SULT1B – Sulfotransferase in Gallus gallus [F1NMA3]

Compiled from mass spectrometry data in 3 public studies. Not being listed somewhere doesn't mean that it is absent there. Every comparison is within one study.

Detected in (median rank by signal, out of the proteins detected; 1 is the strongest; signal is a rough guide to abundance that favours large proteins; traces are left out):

bursa of Fabricius (Gallus gallus with Reticuloendotheliosis virus) | rank 3000 of 5600 (1 study)
liver | rank 3700 of 5300 (1 study)

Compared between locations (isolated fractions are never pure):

Gallus gallus embryo cells | migrasomes (collagen) vs cell body | 3.2× lower (n=3)
Gallus gallus embryo cells | migrasomes (trypsin) vs cell body | 3.9× lower (n=2)